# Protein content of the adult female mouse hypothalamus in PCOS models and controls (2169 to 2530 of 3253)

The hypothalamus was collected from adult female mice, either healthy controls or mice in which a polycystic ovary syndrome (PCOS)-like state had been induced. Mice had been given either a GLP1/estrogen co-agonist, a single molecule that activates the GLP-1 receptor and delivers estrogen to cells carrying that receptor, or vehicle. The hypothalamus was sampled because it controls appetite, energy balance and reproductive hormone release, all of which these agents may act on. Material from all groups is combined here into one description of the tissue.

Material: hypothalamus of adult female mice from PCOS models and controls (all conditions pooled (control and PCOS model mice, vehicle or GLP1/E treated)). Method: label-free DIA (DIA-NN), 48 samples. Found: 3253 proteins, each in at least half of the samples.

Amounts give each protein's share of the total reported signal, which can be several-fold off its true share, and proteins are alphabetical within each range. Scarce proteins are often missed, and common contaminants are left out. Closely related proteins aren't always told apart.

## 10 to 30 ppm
* Abhd12
* Abhd4
* Abl2
* Acads
* Acan
* Acap2
* Acbd3
* Acox1
* Afdn
* Agap2
* Agfg2
* Ahcyl1
* Akt3
* Alcam
* Aldh18a1
* Alyref
* Amt
* Ank1
* Anxa11
* Apba2
* Apbb1
* Apip
* Apoc1
* Appl2
* Arfgef2
* Arhgap25
* Arhgef18
* Arl2bp
* Arl6
* Armc8
* Aspscr1
* Ate1
* Atp6ap1
* Babam2
* Bag3
* Bcar1
* Bcl2l1
* Bid
* Brsk1
* Btbd8
* C2cd4c
* C9orf72
* Cacna2d2
* Cadm2
* Camsap1
* Camsap2
* Capg
* Capn1
* Carm1
* Cbx5
* Ccdc25
* Ccdc50
* Ccs
* Cdc123
* Cdc16
* Cdkn1b
* Cfap36
* Chac2
* Chgb
* Cisd2
* Cit
* Clic6
* Cmtr1
* Cnot9
* Cnpy3
* Commd3
* Commd5
* Commd7
* Copg1
* Coq6
* Cplx1
* Cpq
* Cracd
* Crbn
* Crocc2
* Csnk2a2
* Ctnna1/Ctnna2
* Ctnna2
* Ctnnb1
* Ctps1
* Cuedc2
* Cyb5a
* Ddx3x
* Dgkb
* Dhrs1
* Dip2a
* Dnajb2
* Dnajc24
* Dock7
* Dock9
* Dpp7
* Dst
* Ech1
* Echdc2
* Efl1
* Ehbp1
* Eif2b2
* Eif3h
* Elac1
* Elavl1
* Elp2
* Elp5
* Ephx2
* Eps8
* Erh
* Exoc5
* Exoc6b
* Faf1
* Fam114a2
* Fez1
* Fmod
* Fnbp1l
* Fsd1l
* Fuom
* Gak
* Gca
* Gcdh
* Get4
* Gfm1
* Gfpt1
* Ggact
* Ggt7
* Gnaz
* Gns
* Gpd2
* Gpsm1
* Grcc10
* Gstt2
* H2az1/H2az2
* Hexa
* Hip1r
* Hmbs
* Hmgb2
* Hnrnpf
* Hsd17b12
* Hsdl2
* Htatsf1
* Hycc2
* Iah1
* Ilf3
* Ilk
* Inppl1
* Ipcef1
* Iqsec3
* Irf2bp2
* Irf2bpl
* Irf3
* Isoc2a
* Itpka
* Jakmip1
* Katnb1
* Kbtbd11
* Kif3b
* Kif5a
* Kyat3
* L1cam
* Lamp2
* Lamp5
* Lrp1
* Lrrc59
* Lsm14a
* Lysmd1
* Macrod2
* Mag
* Magoh
* Man2c1
* Marcksl1
* Mark1
* Matk
* Mcee
* Mocs2
* Mog
* Mon2
* Mpp2
* Mras
* Mri1
* Mrpl58
* Msrb2
* Msto1
* Mtmr2
* Mtmr9
* Mtor
* Mvd
* Mvk
* Myh9
* Myl6b
* Myo18a
* Nanp
* Ndufa10
* Ndufa12
* Ndufa5
* Ndufaf2
* Ndufaf7
* Ndufb5
* Nek7
* Nenf
* Npepl1
* Npl
* Nptxr
* Nr3c1
* Nsmf
* Nsun2
* Nucb1
* Nudcd1
* Nudt18
* Nup214
* Nup62
* Ogfod1
* Osbpl2
* Osbpl6
* Ostf1
* Otud7b/Otud7a
* Oxnad1
* Pabpn1
* Pank2
* Paox
* Papss1
* Parva
* Pcyt1b
* Pde4d
* Pdk3
* Pdp1
* Phkb
* Phkg1
* Plch2
* Plcxd3
* Plin3
* Pmpca
* Polr1c
* Ppcs
* Ppp1r12c
* Ppp1r13b
* Ppp2r5a
* Ppp4c
* Ppp6r2
* Prkar1b
* Prnp
* Prorsd1
* Prrc2a
* Psmf1
* Ptma
* Ptp4a1
* Ptpn23
* Ptprn
* Q9CYI0 – Protein Njmu-R1
* Rab12
* Rab21
* Rab3b
* Rapgef4
* Rasgrf2
* Rbm17
* Rbmx
* Rbsn
* Rcc2
* Reep2
* Reep5
* Ric8a
* Rilpl1
* Rimoc1
* Rlbp1
* Rnf123
* Rpap3
* Rpl18a
* Rpl22l1
* Rpl8
* Rprd1b
* Rps17
* Rps21
* Rps29
* Rps6ka5
* Rraga
* S100a1
* Safb
* Samhd1
* Sat2
* Scamp3
* Scfd1
* Scyl2
* Selenom
* Sephs2
* Serpina1e
* Serpini1
* Setd3
* Sf1
* Sf3a3
* Sf3b3
* Shmt2
* Slc25a12
* Smarcb1
* Smcr8
* Smyd5
* Snap29
* Snf8
* Snrnp70
* Snx16
* Sorbs1
* Spag7
* Spag9
* Srgap1
* Srrm2
* Srsf5
* Ssbp2/Ssbp3
* Stk11
* Stk32c
* Stk38l
* Syngap1
* Syt12
* Syt2
* Tbc1d10b
* Tbc1d9b
* Tbl1x
* Tcerg1
* Tdrp
* Tecr
* Thnsl1
* Thumpd3
* Thyn1
* Tial1
* Tigar
* Tk2
* Tmed10
* Tmed9
* Tmem163
* Tmem263
* Tnks1bp1
* Tomm70
* Tpd52l1
* Tprkb
* Trappc5
* Trappc9
* Trp53i11
* Tsc1
* Ttc38
* Ttc9b
* Txnrd2
* Ube2q1
* Ube3c
* Ube4b
* Ubr4
* Ubxn1
* Uckl1
* Umps
* Upf1
* Uprt
* Uqcrc2
* Urm1
* Urod
* Usp10
* Usp47
* Vamp1
* Vps13c
* Vps18
* Vps36
* Vps45
* Vps4b
* Vps50
* Wdfy3
* Wdr26
* Wnk1
* Zfyve1
* Znrd2
* Zpr1